## Mus musculus Prdm9, Histone-lysine N-methyltransferase PRDM9

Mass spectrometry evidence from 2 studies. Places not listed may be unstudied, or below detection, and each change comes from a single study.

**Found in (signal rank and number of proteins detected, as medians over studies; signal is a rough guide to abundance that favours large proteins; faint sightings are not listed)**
  spermatocytes — #2800 of 7000 (1 study)

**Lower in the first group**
  round spermatids vs late diplotene spermatocytes [sorted male germ cells from mouse testis]: 7.3× (n=3)
  early pachytene vs zygotene spermatocytes [sorted male germ cells from mouse testis]: 8.6× (n=3)

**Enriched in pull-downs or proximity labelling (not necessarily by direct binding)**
  anti-PRDM9 antibody IP vs rabbit serum mock IP [immunoprecipitates from nuclear extracts of mouse testis]: 760× (n=3)